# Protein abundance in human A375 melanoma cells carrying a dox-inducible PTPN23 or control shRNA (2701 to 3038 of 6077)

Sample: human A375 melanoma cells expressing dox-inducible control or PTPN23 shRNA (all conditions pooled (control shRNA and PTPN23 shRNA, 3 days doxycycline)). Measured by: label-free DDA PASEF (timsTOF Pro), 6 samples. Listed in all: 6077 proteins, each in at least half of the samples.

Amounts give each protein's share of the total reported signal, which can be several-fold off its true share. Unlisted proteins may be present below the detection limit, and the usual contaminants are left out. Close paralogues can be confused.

PRKCI (Protein kinase C iota type) [P41743]: 37 ppm; PLS1 (Plastin-1) [Q14651]: 37 ppm; STAM (Signal transducing adapter molecule 1) [Q92783]: 37 ppm; RBM34 (RNA-binding protein 34) [P42696]: 37 ppm; PTDSS1 (Phosphatidylserine synthase 1) [P48651]: 37 ppm; DYNLRB1 (Dynein light chain roadblock-type 1) [Q9NP97]: 37 ppm; B3GAT3 (Galactosylgalactosylxylosylprotein 3-beta-glucuronosyltransferase 3) [O94766]: 37 ppm; TMF1 (TATA element modulatory factor) [P82094]: 37 ppm; USP8 (Ubiquitin carboxyl-terminal hydrolase 8) [P40818]: 37 ppm; MRPS16 (Small ribosomal subunit protein bS16m) [Q9Y3D3]: 37 ppm; RRAGA (Ras-related GTP-binding protein A) [Q7L523]: 37 ppm; TMED5 (Transmembrane emp24 domain-containing protein 5) [Q9Y3A6]: 37 ppm; PHPT1 (14 kDa phosphohistidine phosphatase) [Q9NRX4]: 37 ppm; NMT1 (Glycylpeptide N-tetradecanoyltransferase 1) [P30419]: 37 ppm; SLC27A4 (Long-chain fatty acid transport protein 4) [Q6P1M0]: 37 ppm; GPHN (Gephyrin) [Q9NQX3]: 37 ppm; TLE4 (Transducin-like enhancer protein 4) [Q04727]: 37 ppm; ELP6 (Elongator complex protein 6) [Q0PNE2]: 37 ppm; GOLT1B (Vesicle transport protein GOT1B) [Q9Y3E0]: 37 ppm.
TMA16 (Translation machinery-associated protein 16) [Q96EY4]: 37 ppm; MRPL17 (Large ribosomal subunit protein bL17m) [Q9NRX2]: 37 ppm; PRIM2 (DNA primase large subunit) [P49643]: 37 ppm; CDKN2AIP (CDKN2A-interacting protein) [Q9NXV6]: 37 ppm; LRRFIP2 (Leucine-rich repeat flightless-interacting protein 2) [Q9Y608]: 37 ppm; PREX1 (Phosphatidylinositol 3,4,5-trisphosphate-dependent Rac exchanger 1 protein) [Q8TCU6]: 37 ppm; DCTD (Deoxycytidylate deaminase) [P32321]: 37 ppm; HNRNPLL (Heterogeneous nuclear ribonucleoprotein L-like) [Q8WVV9]: 36 ppm; ATP6V1H (V-type proton ATPase subunit H) [Q9UI12]: 36 ppm; C11orf68 (UPF0696 protein C11orf68) [Q9H3H3]: 36 ppm; DPM3 (Dolichol-phosphate mannosyltransferase subunit 3) [Q9P2X0]: 36 ppm; TBC1D5 (TBC1 domain family member 5) [Q92609]: 36 ppm; RBBP6 (E3 ubiquitin-protein ligase RBBP6) [Q7Z6E9]: 36 ppm; ITGA2 (Integrin alpha-2) [P17301]: 36 ppm; PLXNB2 (Plexin-B2) [O15031]: 36 ppm; EARS2 (Nondiscriminating glutamyl-tRNA synthetase EARS2, mitochondrial) [Q5JPH6]: 36 ppm; CMC2 (COX assembly mitochondrial protein 2 homolog) [Q9NRP2]: 36 ppm; RNF126 (E3 ubiquitin-protein ligase RNF126) [Q9BV68]: 36 ppm; THEM4 (Acyl-coenzyme A thioesterase THEM4) [Q5T1C6]: 36 ppm.
ALMS1 (Centrosome-associated protein ALMS1) [Q8TCU4]: 36 ppm; TIMM8B (Mitochondrial import inner membrane translocase subunit Tim8 B) [Q9Y5J9]: 36 ppm; POGLUT2 (Protein O-glucosyltransferase 2) [Q6UW63]: 36 ppm; MYO6 (Unconventional myosin-VI) [Q9UM54]: 36 ppm; GNPNAT1 (Glucosamine 6-phosphate N-acetyltransferase) [Q96EK6]: 36 ppm; TRMT61A (tRNA (adenine(58)-N(1))-methyltransferase catalytic subunit TRMT61A) [Q96FX7]: 36 ppm; FANCD2 (Fanconi anemia group D2 protein) [Q9BXW9]: 36 ppm; ATPAF1 (ATP synthase mitochondrial F1 complex assembly factor 1) [Q5TC12]: 36 ppm; MAP2K3 (Dual specificity mitogen-activated protein kinase kinase 3) [P46734]: 36 ppm; SEL1L (Protein sel-1 homolog 1) [Q9UBV2]: 36 ppm; ITPRID2 (Protein ITPRID2) [P28290]: 36 ppm; ATL2 (Atlastin-2) [Q8NHH9]: 36 ppm; ASPM (Abnormal spindle-like microcephaly-associated protein) [Q8IZT6]: 36 ppm; SMARCA1 (SWI/SNF-related matrix-associated actin-dependent regulator of chromatin subfamily A member 1) [P28370]: 36 ppm; BRCC3 (Lys-63-specific deubiquitinase BRCC36) [P46736]: 36 ppm; CKS1B (Cyclin-dependent kinases regulatory subunit 1) [P61024]: 36 ppm; EML2 (Echinoderm microtubule-associated protein-like 2) [O95834]: 36 ppm; SLC25A1 (Tricarboxylate transport protein, mitochondrial) [P53007]: 36 ppm; MRPS26 (Small ribosomal subunit protein mS26) [Q9BYN8]: 36 ppm.
RCL1 (RNA 3'-terminal phosphate cyclase-like protein) [Q9Y2P8]: 36 ppm; EZH2 (Histone-lysine N-methyltransferase EZH2) [Q15910]: 36 ppm; EXOC5 (Exocyst complex component 5) [O00471]: 36 ppm; ASH2L (Set1/Ash2 histone methyltransferase complex subunit ASH2) [Q9UBL3]: 36 ppm; ATP6AP2 (Renin receptor) [O75787]: 36 ppm; GMPPA (Mannose-1-phosphate guanylyltransferase regulatory subunit alpha) [Q96IJ6]: 36 ppm; CAMK4 (Calcium/calmodulin-dependent protein kinase type IV) [Q16566]: 35 ppm; XPO6 (Exportin-6) [Q96QU8]: 35 ppm; LZTFL1 (Leucine zipper transcription factor-like protein 1) [Q9NQ48]: 35 ppm; PGP (Glycerol-3-phosphate phosphatase) [A6NDG6]: 35 ppm; PFKL (ATP-dependent 6-phosphofructokinase, liver type) [P17858]: 35 ppm; AP2A2 (AP-2 complex subunit alpha-2) [O94973]: 35 ppm; RRAGC (Ras-related GTP-binding protein C) [Q9HB90]: 35 ppm; HDHD5 (Haloacid dehalogenase-like hydrolase domain-containing 5) [Q9BXW7]: 35 ppm; NOP53 (Ribosome biogenesis protein NOP53) [Q9NZM5]: 35 ppm; BUD31 (Protein BUD31 homolog) [P41223]: 35 ppm; MAVS (Mitochondrial antiviral-signaling protein) [Q7Z434]: 35 ppm; EML3 (Echinoderm microtubule-associated protein-like 3) [Q32P44]: 35 ppm; H2AX (Histone H2AX) [P16104]: 35 ppm.
THOC5 (THO complex subunit 5) [Q13769]: 35 ppm; ZYG11B (Protein zyg-11 homolog B) [Q9C0D3]: 35 ppm; ACSL1 (Long-chain-fatty-acid--CoA ligase 1) [P33121]: 35 ppm; PTRH2 (Peptidyl-tRNA hydrolase 2, mitochondrial) [Q9Y3E5]: 35 ppm; SNX4 (Sorting nexin-4) [O95219]: 35 ppm; AGFG2 (Arf-GAP domain and FG repeat-containing protein 2) [O95081]: 35 ppm; EIF2AK4 (eIF-2-alpha kinase GCN2) [Q9P2K8]: 35 ppm; POLE3 (DNA polymerase epsilon subunit 3) [Q9NRF9]: 35 ppm; UBE2R2 (Ubiquitin-conjugating enzyme E2 R2) [Q712K3]: 35 ppm; GPR89A (Golgi pH regulator A) [B7ZAQ6]: 35 ppm; SCYL1 (N-terminal kinase-like protein) [Q96KG9]: 35 ppm; ACAA2 (3-ketoacyl-CoA thiolase, mitochondrial) [P42765]: 35 ppm; SUGP1 (SURP and G-patch domain-containing protein 1) [Q8IWZ8]: 35 ppm; WASHC4 (WASH complex subunit 4) [Q2M389]: 35 ppm; LSM14A (Protein LSM14 homolog A) [Q8ND56]: 35 ppm; BANP (Protein BANP) [Q8N9N5]: 35 ppm; VPS33A (Vacuolar protein sorting-associated protein 33A) [Q96AX1]: 35 ppm; PPFIA1 (Liprin-alpha-1) [Q13136]: 35 ppm; GNL3L (Guanine nucleotide-binding protein-like 3-like protein) [Q9NVN8]: 35 ppm.
DUSP23 (Dual specificity protein phosphatase 23) [Q9BVJ7]: 35 ppm; PIP5K1A (Phosphatidylinositol 4-phosphate 5-kinase type-1 alpha) [Q99755]: 35 ppm; TACC1 (Transforming acidic coiled-coil-containing protein 1) [O75410]: 35 ppm; GTF2F1 (General transcription factor IIF subunit 1) [P35269]: 35 ppm; GPNMB (Transmembrane glycoprotein NMB) [Q14956]: 35 ppm; GABPA (GA-binding protein alpha chain) [Q06546]: 35 ppm; UTP3 (Something about silencing protein 10) [Q9NQZ2]: 34 ppm; MIEN1 (Migration and invasion enhancer 1) [Q9BRT3]: 34 ppm; CORO7 (Coronin-7) [P57737]: 34 ppm; ASCC2 (Activating signal cointegrator 1 complex subunit 2) [Q9H1I8]: 34 ppm; BID (BH3-interacting domain death agonist) [P55957]: 34 ppm; GEMIN6 (Gem-associated protein 6) [Q8WXD5]: 34 ppm; SEC11A (Signal peptidase complex catalytic subunit SEC11A) [P67812]: 34 ppm; FOXK1 (Forkhead box protein K1) [P85037]: 34 ppm; CNOT9 (CCR4-NOT transcription complex subunit 9) [Q92600]: 34 ppm; RABL2B (Rab-like protein 2B) [Q9UNT1]: 34 ppm; UFL1 (E3 UFM1-protein ligase 1) [O94874]: 34 ppm; CNOT10 (CCR4-NOT transcription complex subunit 10) [Q9H9A5]: 34 ppm; FAU (Ubiquitin-like FUBI-ribosomal protein eS30 fusion protein) [P62861]: 34 ppm.
VPS25 (Vacuolar protein-sorting-associated protein 25) [Q9BRG1]: 34 ppm; WRNIP1 (ATPase WRNIP1) [Q96S55]: 34 ppm; STXBP1 (Syntaxin-binding protein 1) [P61764]: 34 ppm; SNX17 (Sorting nexin-17) [Q15036]: 34 ppm; NUDT15 (Nucleotide triphosphate diphosphatase NUDT15) [Q9NV35]: 34 ppm; CHD8 (Chromodomain-helicase-DNA-binding protein 8) [Q9HCK8]: 34 ppm; KIF1C (Kinesin-like protein KIF1C) [O43896]: 34 ppm; NCEH1 (Neutral cholesterol ester hydrolase 1) [Q6PIU2]: 34 ppm; DCAF1 (DDB1- and CUL4-associated factor 1) [Q9Y4B6]: 34 ppm; TMED4 (Transmembrane emp24 domain-containing protein 4) [Q7Z7H5]: 34 ppm; FLAD1 (FAD synthase) [Q8NFF5]: 34 ppm; GPN1 (GPN-loop GTPase 1) [Q9HCN4]: 34 ppm; ELMO1 (Engulfment and cell motility protein 1) [Q92556]: 34 ppm; C5orf22 (UPF0489 protein C5orf22) [Q49AR2]: 34 ppm; CHML (Rab proteins geranylgeranyltransferase component A 2) [P26374]: 34 ppm; TERF2IP (Telomeric repeat-binding factor 2-interacting protein 1) [Q9NYB0]: 34 ppm; SPR (Sepiapterin reductase) [P35270]: 34 ppm; PSMD10 (26S proteasome non-ATPase regulatory subunit 10) [O75832]: 34 ppm; TRUB1 (Pseudouridylate synthase TRUB1) [Q8WWH5]: 34 ppm.
TACC3 (Transforming acidic coiled-coil-containing protein 3) [Q9Y6A5]: 34 ppm; TOR1A (Torsin-1A) [O14656]: 34 ppm; ZNF281 (Zinc finger protein 281) [Q9Y2X9]: 34 ppm; COA7 (Cytochrome c oxidase assembly factor 7) [Q96BR5]: 34 ppm; TMEM70 (Transmembrane protein 70, mitochondrial) [Q9BUB7]: 34 ppm; CHTF18 (Chromosome transmission fidelity protein 18 homolog) [Q8WVB6]: 34 ppm; L1CAM (Neural cell adhesion molecule L1) [P32004]: 34 ppm; DDX51 (ATP-dependent RNA helicase DDX51) [Q8N8A6]: 34 ppm; NFIB (Nuclear factor 1 B-type) [O00712]: 33 ppm; STX18 (Syntaxin-18) [Q9P2W9]: 33 ppm; JMJD6 (Bifunctional arginine demethylase and lysyl-hydroxylase JMJD6) [Q6NYC1]: 33 ppm; RAB12 (Ras-related protein Rab-12) [Q6IQ22]: 33 ppm; DERL1 (Derlin-1) [Q9BUN8]: 33 ppm; SSU72 (RNA polymerase II subunit A C-terminal domain phosphatase SSU72) [Q9NP77]: 33 ppm; PRKCA (Protein kinase C alpha type) [P17252]: 33 ppm; RMDN3 (Regulator of microtubule dynamics protein 3) [Q96TC7]: 33 ppm; PAGE5 (P antigen family member 5) [Q96GU1]: 33 ppm; NDUFS5 (NADH dehydrogenase [ubiquinone] iron-sulfur protein 5) [O43920]: 33 ppm; RPP25 (Ribonuclease P protein subunit p25) [Q9BUL9]: 33 ppm.
MEAF6 (Chromatin modification-related protein MEAF6) [Q9HAF1]: 33 ppm; CBX1 (Chromobox protein homolog 1) [P83916]: 33 ppm; PTPN12 (Tyrosine-protein phosphatase non-receptor type 12) [Q05209]: 33 ppm; ABRAXAS2 (BRISC complex subunit Abraxas 2) [Q15018]: 33 ppm; SEPTIN10 (Septin-10) [Q9P0V9]: 33 ppm; H1-10 (Histone H1.10) [Q92522]: 33 ppm; DHX57 (Putative ATP-dependent RNA helicase DHX57) [Q6P158]: 33 ppm; YTHDF3 (YTH domain-containing family protein 3) [Q7Z739]: 33 ppm; QRICH1 (Transcriptional regulator QRICH1) [Q2TAL8]: 33 ppm; PSMG2 (Proteasome assembly chaperone 2) [Q969U7]: 33 ppm; MED8 (Mediator of RNA polymerase II transcription subunit 8) [Q96G25]: 33 ppm; CD2AP (CD2-associated protein) [Q9Y5K6]: 33 ppm; GOLGA2 (Golgin subfamily A member 2) [Q08379]: 33 ppm; COA3 (Cytochrome c oxidase assembly factor 3 homolog, mitochondrial) [Q9Y2R0]: 33 ppm; STK3 (Serine/threonine-protein kinase 3) [Q13188]: 33 ppm; LPCAT1 (Lysophosphatidylcholine acyltransferase 1) [Q8NF37]: 33 ppm; TRIM11 (E3 ubiquitin-protein ligase TRIM11) [Q96F44]: 33 ppm; PPP2R5E (Serine/threonine-protein phosphatase 2A 56 kDa regulatory subunit epsilon isoform) [Q16537]: 33 ppm; RRAS2 (Ras-related protein R-Ras2) [P62070]: 33 ppm.
LEO1 (RNA polymerase-associated protein LEO1) [Q8WVC0]: 33 ppm; NF1 (Neurofibromin) [P21359]: 33 ppm; TRA2A (Transformer-2 protein homolog alpha) [Q13595]: 33 ppm; ECD (Protein ecdysoneless homolog) [O95905]: 33 ppm; GNPAT (Dihydroxyacetone phosphate acyltransferase) [O15228]: 33 ppm; ATF7IP (Activating transcription factor 7-interacting protein 1) [Q6VMQ6]: 33 ppm; INTS6 (Integrator complex subunit 6) [Q9UL03]: 33 ppm; SRBD1 (S1 RNA-binding domain-containing protein 1) [Q8N5C6]: 33 ppm; HBS1L (HBS1-like protein) [Q9Y450]: 33 ppm; REXO4 (RNA exonuclease 4) [Q9GZR2]: 33 ppm; KCTD15 (BTB/POZ domain-containing protein KCTD15) [Q96SI1]: 32 ppm; PRKAB1 (5'-AMP-activated protein kinase subunit beta-1) [Q9Y478]: 32 ppm; SUN2 (SUN domain-containing protein 2) [Q9UH99]: 32 ppm; NT5C3A (Cytosolic 5'-nucleotidase 3A) [Q9H0P0]: 32 ppm; TBC1D4 (TBC1 domain family member 4) [O60343]: 32 ppm; FBXL18 (F-box/LRR-repeat protein 18) [Q96ME1]: 32 ppm; RAB35 (Ras-related protein Rab-35) [Q15286]: 32 ppm; ATP6V1D (V-type proton ATPase subunit D) [Q9Y5K8]: 32 ppm; SOD2 (Superoxide dismutase [Mn], mitochondrial) [P04179]: 32 ppm.
PSME3IP1 (PSME3-interacting protein) [Q9GZU8]: 32 ppm; MRPS17 (Small ribosomal subunit protein uS17m) [Q9Y2R5]: 32 ppm; EXOSC8 (Exosome complex component RRP43) [Q96B26]: 32 ppm; CDCA3 (Cell division cycle-associated protein 3) [Q99618]: 32 ppm; YTHDC1 (YTH domain-containing protein 1) [Q96MU7]: 32 ppm; WWTR1 (WW domain-containing transcription regulator protein 1) [Q9GZV5]: 32 ppm; HIKESHI (Protein Hikeshi) [Q53FT3]: 32 ppm; TBL2 (Transducin beta-like protein 2) [Q9Y4P3]: 32 ppm; KDSR (3-ketodihydrosphingosine reductase) [Q06136]: 32 ppm; PIK3C2A (Phosphatidylinositol 4-phosphate 3-kinase C2 domain-containing subunit alpha) [O00443]: 32 ppm; SBNO1 (Protein strawberry notch homolog 1) [A3KN83]: 32 ppm; RABEP1 (Rab GTPase-binding effector protein 1) [Q15276]: 32 ppm; RAB8B (Ras-related protein Rab-8B) [Q92930]: 32 ppm; MGME1 (Mitochondrial genome maintenance exonuclease 1) [Q9BQP7]: 32 ppm; ARAP1 (Arf-GAP with Rho-GAP domain, ANK repeat and PH domain-containing protein 1) [Q96P48]: 32 ppm; RACGAP1 (Rac GTPase-activating protein 1) [Q9H0H5]: 32 ppm; SLC25A15 (Mitochondrial ornithine transporter 1) [Q9Y619]: 32 ppm; PLD3 (5'-3' exonuclease PLD3) [Q8IV08]: 32 ppm; DCK (Deoxycytidine kinase) [P27707]: 32 ppm.
WDR33 (pre-mRNA 3' end processing protein WDR33) [Q9C0J8]: 31 ppm; NMNAT1 (Nicotinamide/nicotinic acid mononucleotide adenylyltransferase 1) [Q9HAN9]: 31 ppm; EIF2B5 (Translation initiation factor eIF2B subunit epsilon) [Q13144]: 31 ppm; ATP5PF (ATP synthase peripheral stalk subunit F6, mitochondrial) [P18859]: 31 ppm; VPS35L (VPS35 endosomal protein-sorting factor-like) [Q7Z3J2]: 31 ppm; ZMYM3 (Zinc finger MYM-type protein 3) [Q14202]: 31 ppm; VIPAS39 (Spermatogenesis-defective protein 39 homolog) [Q9H9C1]: 31 ppm; CZIB (CXXC motif containing zinc binding protein) [Q9NWV4]: 31 ppm; GINS4 (DNA replication complex GINS protein SLD5) [Q9BRT9]: 31 ppm; APOBEC3G (DNA dC->dU-editing enzyme APOBEC-3G) [Q9HC16]: 31 ppm; THEM6 (Protein THEM6) [Q8WUY1]: 31 ppm; MBOAT7 (Membrane-bound acylglycerophosphatidylinositol O-acyltransferase MBOAT7) [Q96N66]: 31 ppm; MOCOS (Molybdenum cofactor sulfurase) [Q96EN8]: 31 ppm; PIK3C3 (Phosphatidylinositol 3-kinase catalytic subunit type 3) [Q8NEB9]: 31 ppm; SENP3 (Sentrin-specific protease 3) [Q9H4L4]: 31 ppm; SLC2A3 (Solute carrier family 2, facilitated glucose transporter member 3) [P11169]: 31 ppm; LUC7L (Putative RNA-binding protein Luc7-like 1) [Q9NQ29]: 31 ppm; ACP2 (Lysosomal acid phosphatase) [P11117]: 31 ppm; SHTN1 (Shootin-1) [A0MZ66]: 31 ppm.
SMARCD2 (SWI/SNF-related matrix-associated actin-dependent regulator of chromatin subfamily D member 2) [Q92925]: 31 ppm; LRATD2 (Protein LRATD2) [Q96KN1]: 31 ppm; GCLC (Glutamate--cysteine ligase catalytic subunit) [P48506]: 31 ppm; NPEPL1 (Probable aminopeptidase NPEPL1) [Q8NDH3]: 31 ppm; RCC1L (RCC1-like G exchanging factor-like protein) [Q96I51]: 31 ppm; MRPL20 (Large ribosomal subunit protein bL20m) [Q9BYC9]: 31 ppm; SPG21 (Maspardin) [Q9NZD8]: 31 ppm; TM9SF4 (Transmembrane 9 superfamily member 4) [Q92544]: 31 ppm; SDE2 (Splicing regulator SDE2) [Q6IQ49]: 31 ppm; CKB (Creatine kinase B-type) [P12277]: 31 ppm; ERC1 (ELKS/Rab6-interacting/CAST family member 1) [Q8IUD2]: 31 ppm; TIMM8A (Mitochondrial import inner membrane translocase subunit Tim8 A) [O60220]: 31 ppm; MTMR14 (Phosphatidylinositol-3,5-bisphosphate 3-phosphatase MTMR14) [Q8NCE2]: 31 ppm; SMARCE1 (SWI/SNF-related matrix-associated actin-dependent regulator of chromatin subfamily E member 1) [Q969G3]: 31 ppm; LCLAT1 (Lysocardiolipin acyltransferase 1) [Q6UWP7]: 31 ppm; GUSB (Beta-glucuronidase) [P08236]: 31 ppm; NUDT2 (Bis(5'-nucleosyl)-tetraphosphatase [asymmetrical]) [P50583]: 30 ppm; RIOX2 (Ribosomal oxygenase 2) [Q8IUF8]: 30 ppm; ZFPL1 (Zinc finger protein-like 1) [O95159]: 30 ppm.
RBM19 (Probable RNA-binding protein 19) [Q9Y4C8]: 30 ppm; CWC27 (Spliceosome-associated protein CWC27 homolog) [Q6UX04]: 30 ppm; DDX52 (Probable ATP-dependent RNA helicase DDX52) [Q9Y2R4]: 30 ppm; ARAF (Serine/threonine-protein kinase A-Raf) [P10398]: 30 ppm; RAB20 (Ras-related protein Rab-20) [Q9NX57]: 30 ppm; DENND4A (C-myc promoter-binding protein) [Q7Z401]: 30 ppm; RETSAT (All-trans-retinol 13,14-reductase) [Q6NUM9]: 30 ppm; IRGQ (Immunity-related GTPase family Q protein) [Q8WZA9]: 30 ppm; VPS26B (Vacuolar protein sorting-associated protein 26B) [Q4G0F5]: 30 ppm; IMP4 (U3 small nucleolar ribonucleoprotein protein IMP4) [Q96G21]: 30 ppm; LIN7C (Protein lin-7 homolog C) [Q9NUP9]: 30 ppm; FBXO22 (F-box only protein 22) [Q8NEZ5]: 30 ppm; PNPO (Pyridoxine-5'-phosphate oxidase) [Q9NVS9]: 30 ppm; SAR1B (Small COPII coat GTPase SAR1B) [Q9Y6B6]: 30 ppm; POLR2I (DNA-directed RNA polymerase II subunit RPB9) [P36954]: 30 ppm; RABL6 (Rab-like protein 6) [Q3YEC7]: 30 ppm; TMED2 (Transmembrane emp24 domain-containing protein 2) [Q15363]: 30 ppm; SSR3 (Translocon-associated protein subunit gamma) [Q9UNL2]: 30 ppm; AUP1 (Lipid droplet-regulating VLDL assembly factor AUP1) [Q9Y679]: 30 ppm.
MITD1 (MIT domain-containing protein 1) [Q8WV92]: 30 ppm; SPANXB1 (Sperm protein associated with the nucleus on the X chromosome B1) [Q9NS25]: 30 ppm; SCYL2 (SCY1-like protein 2) [Q6P3W7]: 30 ppm; FMR1 (Fragile X messenger ribonucleoprotein 1) [Q06787]: 30 ppm; AK3 (GTP:AMP phosphotransferase AK3, mitochondrial) [Q9UIJ7]: 30 ppm; IREB2 (Iron-responsive element-binding protein 2) [P48200]: 30 ppm; HEATR3 (HEAT repeat-containing protein 3) [Q7Z4Q2]: 30 ppm; ZFP91 (E3 ubiquitin-protein ligase ZFP91) [Q96JP5]: 30 ppm; POLR2L (DNA-directed RNA polymerases I, II, and III subunit RPABC5) [P62875]: 30 ppm; GPSM1 (G-protein-signaling modulator 1) [Q86YR5]: 30 ppm; CLPTM1L (Lipid scramblase CLPTM1L) [Q96KA5]: 30 ppm; INPPL1 (Phosphatidylinositol 3,4,5-trisphosphate 5-phosphatase 2) [O15357]: 30 ppm; MAPK14 (Mitogen-activated protein kinase 14) [Q16539]: 30 ppm; SPRYD4 (SPRY domain-containing protein 4) [Q8WW59]: 30 ppm; MRPL40 (Large ribosomal subunit protein mL40) [Q9NQ50]: 30 ppm; NEMF (Ribosome quality control complex subunit NEMF) [O60524]: 30 ppm; MAGEA10 (Melanoma-associated antigen 10) [P43363]: 30 ppm; TIMMDC1 (Complex I assembly factor TIMMDC1, mitochondrial) [Q9NPL8]: 30 ppm; RCOR1 (REST corepressor 1) [Q9UKL0]: 30 ppm.
CBL (E3 ubiquitin-protein ligase CBL) [P22681]: 30 ppm; DRAP1 (Dr1-associated corepressor) [Q14919]: 30 ppm; INTS4 (Integrator complex subunit 4) [Q96HW7]: 30 ppm; MRPL47 (Large ribosomal subunit protein uL29m) [Q9HD33]: 30 ppm; CDK12 (Cyclin-dependent kinase 12) [Q9NYV4]: 29 ppm; TST (Thiosulfate sulfurtransferase) [Q16762]: 29 ppm; UBE2A (Ubiquitin-conjugating enzyme E2 A) [P49459]: 29 ppm; SLC30A7 (Zinc transporter 7) [Q8NEW0]: 29 ppm; KIDINS220 (Kinase D-interacting substrate of 220 kDa) [Q9ULH0]: 29 ppm; PSAP (Prosaposin) [P07602]: 29 ppm; MAPRE2 (Microtubule-associated protein RP/EB family member 2) [Q15555]: 29 ppm; RHOA (Transforming protein RhoA) [P61586]: 29 ppm; MRPL19 (Large ribosomal subunit protein bL19m) [P49406]: 29 ppm; MRPL4 (Large ribosomal subunit protein uL4m) [Q9BYD3]: 29 ppm; CCNH (Cyclin-H) [P51946]: 29 ppm; RASA1 (Ras GTPase-activating protein 1) [P20936]: 29 ppm; PPP1R9B (Neurabin-2) [Q96SB3]: 29 ppm; GPX4 (Phospholipid hydroperoxide glutathione peroxidase GPX4) [P36969]: 29 ppm; EXOSC5 (Exosome complex component RRP46) [Q9NQT4]: 29 ppm.
TMEM167A (Protein kish-A) [Q8TBQ9]: 29 ppm; RWDD1 (RWD domain-containing protein 1) [Q9H446]: 29 ppm; RRP8 (Ribosomal RNA-processing protein 8) [O43159]: 29 ppm; FSD1 (Fibronectin type III and SPRY domain-containing protein 1) [Q9BTV5]: 29 ppm; RPL22L1 (Ribosomal protein eL22-like) [Q6P5R6]: 29 ppm; MBD3 (Methyl-CpG-binding domain protein 3) [O95983]: 29 ppm; CDK5RAP3 (CDK5 regulatory subunit-associated protein 3) [Q96JB5]: 29 ppm; NDUFB5 (NADH dehydrogenase [ubiquinone] 1 beta subcomplex subunit 5, mitochondrial) [O43674]: 29 ppm; RIOK1 (Serine/threonine-protein kinase RIO1) [Q9BRS2]: 29 ppm; MRPL9 (Large ribosomal subunit protein bL9m) [Q9BYD2]: 29 ppm; VAC14 (Protein VAC14 homolog) [Q08AM6]: 29 ppm; CENPB (Major centromere autoantigen B) [P07199]: 29 ppm; ATRX (Transcriptional regulator ATRX) [P46100]: 29 ppm; SP100 (Nuclear autoantigen Sp-100) [P23497]: 29 ppm; NUDCD3 (NudC domain-containing protein 3) [Q8IVD9]: 29 ppm; SLC30A1 (Proton-coupled zinc antiporter SLC30A1) [Q9Y6M5]: 29 ppm; CTPS2 (CTP synthase 2) [Q9NRF8]: 29 ppm; RSU1 (Ras suppressor protein 1) [Q15404]: 29 ppm; DYRK1A (Dual specificity tyrosine-phosphorylation-regulated kinase 1A) [Q13627]: 29 ppm.
TIMELESS (Protein timeless homolog) [Q9UNS1]: 29 ppm; MFN2 (Mitofusin-2) [O95140]: 29 ppm; ALCAM (CD166 antigen) [Q13740]: 29 ppm; IVD (Isovaleryl-CoA dehydrogenase, mitochondrial) [P26440]: 29 ppm; ZC3H7A (Zinc finger CCCH domain-containing protein 7A) [Q8IWR0]: 29 ppm; NDUFA13 (NADH dehydrogenase [ubiquinone] 1 alpha subcomplex subunit 13) [Q9P0J0]: 29 ppm; CASP7 (Caspase-7) [P55210]: 29 ppm; OVCA2 (Esterase OVCA2) [Q8WZ82]: 29 ppm; RAB3A (Ras-related protein Rab-3A) [P20336]: 29 ppm; SMARCAD1 (SWI/SNF-related matrix-associated actin-dependent regulator of chromatin subfamily A containing DEAD/H box 1) [Q9H4L7]: 28 ppm; AFG2B (ATPase family gene 2 protein homolog B) [Q9BVQ7]: 28 ppm; PPP6R1 (Serine/threonine-protein phosphatase 6 regulatory subunit 1) [Q9UPN7]: 28 ppm; LSM10 (U7 snRNA-associated Sm-like protein LSm10) [Q969L4]: 28 ppm; NUP210 (Nuclear pore membrane glycoprotein 210) [Q8TEM1]: 28 ppm; SORBS2 (Sorbin and SH3 domain-containing protein 2) [O94875]: 28 ppm.